Oxylipins in the left lung of control rhesus monkeys

Oxylipins are oxidized fatty acids made from arachidonic, linoleic, EPA and DHA acids by cyclooxygenases, lipoxygenases, cytochrome P450s and free-radical oxidation, and many act as local inflammatory signals. This tissue comes from the control arm of a study testing inhaled statins in healthy rhesus monkeys. Statins block HMG-CoA reductase, the rate-limiting enzyme of the mevalonate pathway. Whole left lung was extracted and targeted oxylipins were measured by LC-MS/MS.

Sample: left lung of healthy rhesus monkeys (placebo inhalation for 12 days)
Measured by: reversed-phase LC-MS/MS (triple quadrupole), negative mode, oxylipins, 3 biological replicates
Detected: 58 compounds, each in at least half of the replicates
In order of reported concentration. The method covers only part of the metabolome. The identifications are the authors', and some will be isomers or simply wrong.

12-HETE
13-HODE
14-HDoHE
15-HETE
12-HEPE
PGE2
17-HDoHE
PGD2
15-HEPE
8-HETE
13-HOTrE
9,12,13-TriHOME
13-KODE
9-HODE
8,15-DiHETE
9-KODE
11-HETE
9,10-Epoxystearic acid
PGF2a
TXB2
5-HETE
20-HETE
PGE1
15-keto-PGE2
17,18-DiHETE
15-KETE
12(13)-Ep-9-KODE
LXA4
10-Nitrooleic acid
6-trans-LTB4
9(10)-EpOME
9-HEPE
12(13)-EpOME
6-keto-PGF1a
15-deoxy-PGJ2
PGE3
9-HETE
14(15)-EpETrE
5-KETE
15,16-DiHODE
19,20-DiHDPA
8(9)-EpETrE
11(12)-EpETrE
5-HEPE
9,10-DiHOME
12,13-DiHOME
9(10)-EpODE
4-HDoHE
5,15-DiHETE
14,15-DiHETrE
19(20)-EpDPE
11,12-DiHETrE
15(16)-EpODE
8,9-DiHETrE
5,6-DiHETrE
9-HOTrE
12(13)-EpODE
9,10-DiHODE